# AIG2LD AIG2-like protein D, Arabidopsis thaliana

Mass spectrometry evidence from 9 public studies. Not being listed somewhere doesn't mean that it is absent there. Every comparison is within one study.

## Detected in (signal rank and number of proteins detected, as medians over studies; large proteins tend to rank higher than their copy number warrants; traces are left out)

  leaf; rank 1400 of 2700 (2 studies, 910 to 1900)
  seedling; rank 2400 of 6000 (4 studies, 1000 to 2900)
  leaf epidermis (Arabidopsis thaliana with Fusarium graminearum); rank 2000 of 3600 (1 study)
  whole plant; rank 3000 of 7600 (2 studies)
  leaf epidermis; rank 2200 of 3700 (1 study)

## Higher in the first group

  Arabidopsis thaliana Col-0 plants; nitrogen starvation vs control with nitrogen: 8.2-fold (n=4)
  Arabidopsis thaliana plants; nitrogen starvation vs control with nitrogen, in atg5 knockout: 3.5-fold (n=4)
  Arabidopsis thaliana plants; nitrogen starvation vs control with nitrogen, in atg7 knockout: 3-fold (n=4)
  Arabidopsis thaliana plants; nitrogen starvation vs control with nitrogen, in atg8 nine-gene mutant: 3.7-fold (n=4)